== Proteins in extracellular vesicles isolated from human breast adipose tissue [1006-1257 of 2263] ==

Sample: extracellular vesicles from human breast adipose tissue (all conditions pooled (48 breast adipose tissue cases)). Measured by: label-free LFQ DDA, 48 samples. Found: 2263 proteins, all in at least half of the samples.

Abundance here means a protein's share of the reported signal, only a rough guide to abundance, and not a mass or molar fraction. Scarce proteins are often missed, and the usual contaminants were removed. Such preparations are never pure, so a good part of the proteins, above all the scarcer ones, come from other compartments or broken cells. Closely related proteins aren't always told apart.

1006. RTCA — 47 ppm, found in 47 of 48, known location: nucleus and nucleoplasm
1007. RPL28 — 46 ppm, known location: cytoplasm
1008. KCTD12 — 46 ppm, known location: presynaptic cell membrane and postsynaptic cell membrane
1009. COL1A1 — 46 ppm, found in 47 of 48, known location: secreted and extracellular space
1010. GP1BB — 46 ppm, found in 44 of 48, known location: membrane
1011. SELENOP — 46 ppm, found in 46 of 48, known location: secreted
1012. F10 — 46 ppm, found in 47 of 48, known location: secreted
1013. BST1 — 46 ppm, found in 47 of 48, known location: cell membrane
1014. SUCLA2 — 46 ppm, found in 47 of 48, known location: mitochondrion
1015. DDX6 — 46 ppm, known location: cytoplasm and p-body
1016. KATNAL2 — 46 ppm, found in 39 of 48, known location: cytoplasm and cytoskeleton
1017. TANGO2 — 45 ppm, found in 47 of 48, known location: cytoplasm and mitochondrion
1018. UBA5 — 45 ppm, known location: cytoplasm and nucleus
1019. SLC25A3 — 45 ppm, found in 45 of 48, known location: mitochondrion
1020. FBLN5 — 45 ppm, known location: secreted and extracellular space
1021. RPL6 — 45 ppm, found in 47 of 48, known location: cytoplasm and cytosol
1022. GNB4 — 45 ppm, found in 47 of 48
1023. CALU — 45 ppm, found in 47 of 48, known location: endoplasmic reticulum and Golgi
1024. APPL2 — 45 ppm, found in 47 of 48, known location: early endosome membrane and nucleus
1025. COL6A6 — 45 ppm, found in 46 of 48, known location: secreted and extracellular space
1026. TRMT11 — 45 ppm, found in 29 of 48, known location: cytoplasm
1027. NUCB1 — 44 ppm, found in 47 of 48, known location: Golgi and cytoplasm
1028. RPS6 — 44 ppm, known location: cytoplasm and nucleus
1029. MTOR — 44 ppm, known location: lysosome and endoplasmic reticulum
1030. GSPT1 — 44 ppm, found in 47 of 48
1031. PANK4 — 44 ppm, known location: cytoplasm
1032. CARM1 — 44 ppm, found in 47 of 48, known location: nucleus and cytoplasm
1033. HSDL2 — 44 ppm, known location: peroxisome and mitochondrion
1034. ACTL6A — 44 ppm, found in 46 of 48, known location: nucleus
1035. CNRIP1 — 44 ppm, found in 47 of 48
1036. HLA-B — 44 ppm, found in 46 of 48, known location: cell membrane and endoplasmic reticulum
1037. TALDO1 — 44 ppm, found in 47 of 48, known location: nucleus and cytoplasm
1038. NCKAP1 — 43 ppm, found in 47 of 48, known location: cell membrane and cell projection
1039. RABGGTA — 43 ppm
1040. GAA — 43 ppm, found in 47 of 48, known location: lysosome
1041. MME — 43 ppm, known location: cell membrane
1042. EIF3F — 43 ppm, found in 47 of 48, known location: cytoplasm
1043. IGLV2-11 — 43 ppm, found in 39 of 48, known location: secreted and cell membrane
1044. HINT3 — 42 ppm, known location: cytoplasm and nucleus
1045. ITGA5 — 42 ppm, found in 46 of 48, known location: cell membrane and cell junction
1046. HTRA1 — 42 ppm, found in 47 of 48, known location: cell membrane and secreted
1047. SLC44A2 — 42 ppm, found in 47 of 48, known location: cell membrane and mitochondrion
1048. DNAJC13 — 42 ppm, known location: early endosome and early endosome membrane
1049. VKORC1L1 — 42 ppm, known location: endoplasmic reticulum
1050. RPS27L/RPS27 — 42 ppm, found in 43 of 48
1051. AIMP2 — 42 ppm, known location: cytoplasm and cytosol
1052. MYO1D — 42 ppm, found in 46 of 48, known location: cytoplasm and perikaryon
1053. ITPA — 41 ppm, known location: cytoplasm
1054. CACNA2D1 — 41 ppm, found in 47 of 48, known location: membrane and cell membrane
1055. EFTUD2 — 41 ppm, known location: nucleus
1056. ASAH1 — 41 ppm, known location: lysosome and secreted
1057. GCLM — 41 ppm
1058. SCFD1 — 41 ppm, known location: cytoplasm and endoplasmic reticulum
1059. PDCD6 — 41 ppm, found in 47 of 48, known location: endoplasmic reticulum and cytoplasmic vesicle
1060. USP24 — 41 ppm, found in 47 of 48
1061. NAXD — 40 ppm, known location: mitochondrion
1062. STX12 — 40 ppm, found in 45 of 48, known location: endosome membrane and Golgi
1063. TRIM28 — 40 ppm, found in 47 of 48, known location: nucleus
1064. LYPLA2 — 40 ppm, known location: cytoplasm
1065. STAT2 — 40 ppm, found in 46 of 48, known location: cytoplasm and nucleus
1066. EIF2B1 — 40 ppm, known location: cytoplasm and cytosol
1067. TMED2 — 40 ppm, known location: cytoplasmic vesicle membrane and cytoplasmic vesicle
1068. L3HYPDH — 39 ppm, found in 45 of 48
1069. NPTN — 39 ppm, found in 47 of 48, known location: cell membrane and postsynaptic density
1070. GYG2 — 39 ppm, found in 43 of 48, known location: cytoplasm and nucleus
1071. CORO1B — 39 ppm, known location: cytoplasm and cytoskeleton
1072. SEPTIN10 — 39 ppm, known location: cytoplasm and cytoskeleton
1073. SCAMP2 — 39 ppm, found in 46 of 48, known location: Golgi and recycling endosome membrane
1074. PODN — 39 ppm, known location: secreted and extracellular space
1075. PRDX4 — 39 ppm, found in 46 of 48, known location: cytoplasm and endoplasmic reticulum
1076. SH3BGRL — 39 ppm, found in 47 of 48, known location: cytoplasm and cytosol
1077. MLEC — 39 ppm, found in 46 of 48, known location: endoplasmic reticulum
1078. MTCH2 — 38 ppm, found in 46 of 48, known location: mitochondrion
1079. SAR1B — 38 ppm, found in 47 of 48, known location: endoplasmic reticulum and Golgi
1080. PLS3 — 38 ppm, found in 47 of 48, known location: cytoplasm
1081. COPS4 — 38 ppm, found in 46 of 48, known location: cytoplasm and nucleus
1082. QTRT1 — 38 ppm, known location: cytoplasm and mitochondrion
1083. RAB9A — 38 ppm, known location: cell membrane and endoplasmic reticulum
1084. TARDBP — 38 ppm, found in 47 of 48, known location: nucleus and cytoplasm
1085. DRG2 — 38 ppm, found in 47 of 48, known location: nucleus and cytoplasm
1086. FHOD1 — 38 ppm, found in 43 of 48, known location: cytoplasm and cytoskeleton
1087. IGLV3-19 — 38 ppm, found in 40 of 48, known location: secreted and cell membrane
1088. BPGM — 38 ppm
1089. IGHV6-1 — 38 ppm, found in 42 of 48, known location: secreted and cell membrane
1090. GSK3B — 38 ppm, found in 47 of 48, known location: cytoplasm and nucleus
1091. RAC2 — 37 ppm, found in 47 of 48, known location: cytoplasm
1092. CCDC22 — 37 ppm, known location: endosome and cytoplasm
1093. MRAS — 37 ppm, found in 47 of 48, known location: cell membrane
1094. STT3A — 37 ppm, found in 46 of 48, known location: endoplasmic reticulum
1095. IMPDH2 — 37 ppm, found in 47 of 48, known location: cytoplasm and nucleus
1096. TMED9 — 37 ppm, found in 42 of 48, known location: endoplasmic reticulum and Golgi
1097. IPO5 — 37 ppm, known location: cytoplasm and nucleus
1098. RAB32 — 37 ppm, found in 46 of 48, known location: mitochondrion and cytoplasmic vesicle
1099. RPL10A — 37 ppm, found in 47 of 48, known location: cytoplasm
1100. PTPN1 — 37 ppm, found in 47 of 48, known location: endoplasmic reticulum
1101. PRKAA1 — 37 ppm, found in 47 of 48, known location: cytoplasm and nucleus
1102. NCF4 — 37 ppm, known location: cytoplasm and cytosol
1103. UBE2N/UBE2NL — 36 ppm, found in 45 of 48, known location: nucleus and cytoplasm
1104. SERPINB6 — 36 ppm, known location: cytoplasm
1105. XPOT — 36 ppm, known location: nucleus and cytoplasm
1106. UQCRC1 — 36 ppm, found in 46 of 48, known location: mitochondrion
1107. IGLV3-9 — 36 ppm, found in 43 of 48, known location: secreted and cell membrane
1108. CYRIA — 36 ppm, found in 47 of 48, known location: membrane
1109. CD99 — 36 ppm, known location: membrane
1110. GPAM — 36 ppm, found in 46 of 48, known location: mitochondrion
1111. UNC45A — 36 ppm, found in 47 of 48, known location: cytoplasm and perinuclear region
1112. RPL23 — 36 ppm, known location: cytoplasm
1113. PHKB — 36 ppm, found in 46 of 48, known location: cell membrane
1114. ERP29 — 36 ppm, found in 43 of 48, known location: endoplasmic reticulum and melanosome
1115. ATP1B3 — 36 ppm, found in 47 of 48, known location: apical cell membrane and basolateral cell membrane
1116. GSTZ1 — 36 ppm, known location: cytoplasm
1117. TARS1 — 36 ppm, found in 47 of 48, known location: cytoplasm
1118. NCF2 — 36 ppm, known location: cytoplasm
1119. LBP — 36 ppm, known location: secreted and cytoplasmic granule membrane
1120. AACS — 36 ppm, found in 46 of 48, known location: cytoplasm and cytosol
1121. STXBP1 — 35 ppm, known location: cytoplasm and cytosol
1122. FBXL8 — 35 ppm, found in 47 of 48
1123. PNPO — 35 ppm, found in 47 of 48
1124. THRSP — 35 ppm, found in 45 of 48, known location: nucleus and cytoplasm
1125. TST — 35 ppm, found in 45 of 48, known location: mitochondrion
1126. HNMT — 35 ppm, known location: cytoplasm
1127. SF3B1 — 35 ppm, known location: nucleus
1128. PSAP — 35 ppm, found in 47 of 48, known location: lysosome and secreted
1129. TTC38 — 35 ppm, found in 47 of 48
1130. AP2S1 — 35 ppm, known location: cell membrane and membrane
1131. PLXNB2 — 35 ppm, found in 47 of 48, known location: cell membrane
1132. RPS26/RPS26P11 — 35 ppm, found in 46 of 48, known location: cytoplasm and cytosol
1133. POLR2B — 35 ppm, known location: nucleus
1134. ABCB6 — 35 ppm, found in 47 of 48, known location: cell membrane and mitochondrion
1135. TNS3 — 35 ppm, found in 47 of 48, known location: cell junction and focal adhesion
1136. RHEB — 35 ppm, found in 47 of 48, known location: endomembrane system and lysosome
1137. TUBG1/TUBG2 — 35 ppm, found in 47 of 48, known location: cytoplasm and cytoskeleton
1138. SIGLEC1 — 35 ppm, found in 45 of 48, known location: cell membrane and secreted
1139. VAC14 — 34 ppm, known location: endosome membrane and microsome membrane
1140. LPA — 34 ppm, found in 34 of 48
1141. TUBA4A — 34 ppm, known location: cytoplasm and cytoskeleton
1142. ACSL3 — 34 ppm, found in 46 of 48, known location: mitochondrion and peroxisome
1143. FCN2 — 34 ppm, found in 42 of 48, known location: secreted
1144. LAMP2 — 34 ppm, found in 46 of 48, known location: lysosome and endosome membrane
1145. SETD3 — 34 ppm, found in 35 of 48, known location: cytoplasm and nucleus
1146. TUFM — 34 ppm, found in 46 of 48, known location: mitochondrion
1147. CTNNA1 — 34 ppm, found in 45 of 48, known location: cytoplasm and cytoskeleton
1148. TAGLN — 34 ppm, found in 45 of 48, known location: cytoplasm
1149. EEF1B2 — 34 ppm, found in 46 of 48
1150. DHRS7 — 33 ppm, found in 46 of 48, known location: endoplasmic reticulum
1151. SEC23A — 33 ppm, found in 47 of 48, known location: cytoplasmic vesicle and copii-coated vesicle membrane
1152. ABHD14B — 33 ppm, found in 47 of 48, known location: cytoplasm and nucleus
1153. IGFALS — 33 ppm, known location: secreted and extracellular space
1154. COL1A2 — 33 ppm, found in 46 of 48, known location: secreted and extracellular space
1155. TRARG1 — 33 ppm, known location: cell membrane and endomembrane system
1156. LYZ — 33 ppm, known location: secreted
1157. ELOB — 33 ppm, found in 46 of 48, known location: nucleus
1158. FABP5 — 33 ppm, found in 47 of 48, known location: cytoplasm and nucleus
1159. PIP4K2A — 33 ppm, known location: cell membrane and nucleus
1160. PPP2R5A — 33 ppm, known location: cytoplasm and nucleus
1161. H1-4/H1-3 — 32 ppm, found in 37 of 48, known location: nucleus and chromosome
1162. NAP1L1 — 32 ppm, found in 46 of 48, known location: nucleus and melanosome
1163. VASP — 32 ppm, found in 47 of 48, known location: cytoplasm and cytoskeleton
1164. FLNC — 32 ppm, found in 47 of 48, known location: cytoplasm and membrane
1165. RIC8A — 32 ppm, known location: cytoplasm and cell cortex
1166. EIF3K — 32 ppm, found in 47 of 48, known location: nucleus and cytoplasm
1167. ARHGEF1 — 32 ppm, known location: cytoplasm and membrane
1168. RENBP — 32 ppm, found in 46 of 48
1169. SNX1 — 32 ppm, known location: endosome membrane and Golgi
1170. LMCD1 — 32 ppm, found in 47 of 48, known location: cytoplasm and nucleus
1171. HNRNPUL1 — 32 ppm, found in 46 of 48, known location: nucleus
1172. NAA15 — 32 ppm, known location: cytoplasm and nucleus
1173. HBM — 32 ppm, found in 38 of 48
1174. HSD17B11 — 32 ppm, found in 46 of 48, known location: endoplasmic reticulum and lipid droplet
1175. SNX27 — 32 ppm, found in 46 of 48, known location: early endosome membrane and cytoplasm
1176. GLB1 — 31 ppm, known location: lysosome and cytoplasm
1177. STXBP3 — 31 ppm, known location: cytoplasm and cytosol
1178. APOF — 31 ppm, found in 41 of 48, known location: secreted
1179. LPP — 31 ppm, found in 47 of 48, known location: nucleus and cytoplasm
1180. FAH — 31 ppm, found in 47 of 48
1181. IGLV1-47 — 31 ppm, found in 34 of 48, known location: secreted and cell membrane
1182. UBA3 — 31 ppm, found in 47 of 48
1183. TMED4 — 31 ppm, known location: endoplasmic reticulum
1184. SLC29A1 — 31 ppm, found in 46 of 48, known location: basolateral cell membrane and apical cell membrane
1185. PSMB6 — 31 ppm, found in 44 of 48, known location: cytoplasm and nucleus
1186. TPM1 — 31 ppm, found in 45 of 48, known location: cytoplasm and cytoskeleton
1187. ARPC1B — 31 ppm, found in 43 of 48, known location: cytoplasm and cytoskeleton
1188. RAB23 — 31 ppm, known location: cell membrane and cytoplasm
1189. TMOD1 — 31 ppm, found in 46 of 48, known location: cytoplasm and cytoskeleton
1190. VPS52 — 31 ppm, found in 39 of 48, known location: Golgi and endosome membrane
1191. KRAS — 31 ppm, known location: cell membrane and endomembrane system
1192. APBB1IP — 31 ppm, found in 47 of 48, known location: cell membrane and cell projection
1193. SELENOO — 31 ppm, found in 47 of 48, known location: mitochondrion
1194. IDH3A — 31 ppm, known location: mitochondrion
1195. PIK3R4 — 31 ppm, found in 46 of 48, known location: late endosome and cytoplasmic vesicle
1196. ATG3 — 31 ppm, known location: cytoplasm
1197. UQCRC2 — 31 ppm, found in 46 of 48, known location: mitochondrion
1198. ADRM1 — 30 ppm, known location: cytoplasm and nucleus
1199. MYH11 — 30 ppm, found in 47 of 48, known location: melanosome
1200. UBXN6 — 30 ppm, known location: cytoplasm and cytosol
1201. PECAM1 — 30 ppm, found in 46 of 48, known location: cell membrane and membrane raft
1202. MAP2K3 — 30 ppm, found in 47 of 48
1203. DLST — 30 ppm, found in 47 of 48, known location: mitochondrion and nucleus
1204. RPTOR — 30 ppm, found in 42 of 48, known location: lysosome and cytoplasm
1205. RECK — 30 ppm, found in 47 of 48, known location: cell membrane
1206. RPL21 — 30 ppm, found in 45 of 48, known location: cytoplasm and cytosol
1207. VPS26C — 30 ppm, found in 47 of 48, known location: endosome
1208. PCOLCE — 30 ppm, found in 46 of 48, known location: secreted
1209. SERPINA6 — 30 ppm, found in 38 of 48, known location: secreted
1210. ERGIC1 — 30 ppm, found in 47 of 48, known location: endoplasmic reticulum and Golgi
1211. PHB1 — 30 ppm, found in 47 of 48, known location: mitochondrion and nucleus
1212. DDB1 — 30 ppm, found in 47 of 48, known location: cytoplasm and nucleus
1213. ADIPOQ — 30 ppm, found in 47 of 48, known location: secreted
1214. PCMT1 — 30 ppm, found in 46 of 48, known location: cytoplasm and cytosol
1215. CD248 — 30 ppm, found in 47 of 48, known location: membrane
1216. EIF4A2 — 29 ppm, found in 43 of 48
1217. EPB41L1 — 29 ppm, found in 45 of 48, known location: cytoplasm and cytoskeleton
1218. SLC44A1 — 29 ppm, found in 45 of 48, known location: cell membrane and mitochondrion
1219. SLC3A2 — 29 ppm, found in 46 of 48, known location: apical cell membrane and cell membrane
1220. KRT19 — 29 ppm, found in 36 of 48
1221. SCCPDH — 29 ppm
1222. FCSK — 29 ppm, found in 46 of 48
1223. CTSZ — 29 ppm, known location: lysosome
1224. COL4A1 — 29 ppm, found in 46 of 48, known location: secreted and extracellular space
1225. PDHA1 — 29 ppm, found in 46 of 48, known location: mitochondrion
1226. EXOC4 — 29 ppm, found in 47 of 48, known location: midbody and midbody ring
1227. TDRD7 — 29 ppm, found in 30 of 48, known location: cytoplasm
1228. GET4 — 29 ppm, found in 47 of 48, known location: cytoplasm and cytosol
1229. PSMA2 — 29 ppm, found in 47 of 48, known location: cytoplasm and nucleus
1230. RPL27A — 29 ppm, found in 47 of 48, known location: cytoplasm
1231. FAM120A — 29 ppm, known location: cytoplasm and cell membrane
1232. PRKACA — 29 ppm, found in 44 of 48, known location: cytoplasm and cell membrane
1233. CFD — 29 ppm, found in 46 of 48, known location: secreted
1234. CDK5RAP3 — 29 ppm, known location: endoplasmic reticulum and cytoplasm
1235. NPLOC4 — 28 ppm, found in 47 of 48, known location: cytoplasm and cytosol
1236. C4BPB — 28 ppm, found in 47 of 48, known location: secreted
1237. SH3BGRL3 — 28 ppm, found in 40 of 48, known location: cytoplasm and cytosol
1238. ITGB5 — 28 ppm, found in 47 of 48, known location: cell membrane
1239. PLTP — 28 ppm, known location: secreted and nucleus
1240. EIF3B — 28 ppm, found in 46 of 48, known location: cytoplasm and stress granule
1241. PABPC1 — 28 ppm, found in 47 of 48, known location: cytoplasm and stress granule
1242. TRADD — 28 ppm, found in 45 of 48, known location: nucleus and cytoplasm
1243. MYDGF — 28 ppm, found in 45 of 48, known location: secreted and endoplasmic reticulum
1244. PSMB3 — 28 ppm, found in 46 of 48, known location: cytoplasm and nucleus
1245. ECM2 — 28 ppm, found in 45 of 48, known location: secreted and extracellular space
1246. SLC2A4 — 28 ppm, found in 46 of 48, known location: cell membrane and endomembrane system
1247. WDR81 — 28 ppm, found in 47 of 48, known location: early endosome membrane and late endosome membrane
1248. UBE2M — 28 ppm, found in 47 of 48
1249. VPS4B — 28 ppm, known location: late endosome membrane
1250. GAPVD1 — 28 ppm, known location: membrane and endosome
1251. ATP5F1C — 27 ppm, found in 45 of 48, known location: mitochondrion
1252. NOP58 — 27 ppm, found in 47 of 48, known location: nucleus and nucleolus
1253. ATP6V0D1 — 27 ppm, found in 45 of 48, known location: membrane and lysosome
1254. CORO2B — 27 ppm, found in 47 of 48, known location: cytoplasm and cytoskeleton
1255. MRE11 — 27 ppm, found in 37 of 48, known location: nucleus and chromosome
1256. ORM2 — 27 ppm, found in 46 of 48, known location: secreted
1257. WDR77 — 27 ppm, found in 46 of 48, known location: nucleus and cytoplasm